**APZ42_011259 – 39S ribosomal protein L12 in Daphnia magna**

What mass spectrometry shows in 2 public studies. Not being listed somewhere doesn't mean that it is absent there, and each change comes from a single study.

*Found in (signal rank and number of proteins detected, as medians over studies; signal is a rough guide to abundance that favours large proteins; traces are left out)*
whole organism | rank 1200 of 2300 (1 study)
gut | rank 1700 of 5000 (1 study)
whole body | rank 2200 of 4400 (1 study)